ADK2_1, Adenosine kinase 2 in Zea mays

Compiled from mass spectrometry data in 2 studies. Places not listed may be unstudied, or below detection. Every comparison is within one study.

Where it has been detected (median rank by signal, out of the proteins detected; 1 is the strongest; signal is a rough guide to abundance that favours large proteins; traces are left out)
• callus — no. 400 of 1400 (1 study)
• root — no. 840 of 5200 (1 study)
• embryo — no. 1000 of 1700 (1 study)

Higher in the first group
• callus induced from immature embryo (one month) vs immature embryo, in callus induced in culture from immature zygotic embryos of maize Tuxpeño VS-535 vs immature zygotic embryos of maize Tuxpeño VS-535: 3.7x (n=3)